**Yersinia pestis Large ribosomal subunit protein uL13 (rplM)**

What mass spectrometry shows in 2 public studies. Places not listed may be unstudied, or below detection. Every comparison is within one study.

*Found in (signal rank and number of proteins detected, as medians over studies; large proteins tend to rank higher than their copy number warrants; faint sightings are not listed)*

- cultured cells [no. 37 of 1600 (1 study)]
- flea proventriculus (Yersinia pestis with Xenopsylla cheopis) [no. 170 of 1300 (1 study)]

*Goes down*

- hdfR deletion vs wild type, grown at 21 °C, in Yersinia pestis KIM10+ grown in LB broth at 21 °C to mid-exponential phase: 1.5-fold (n=5)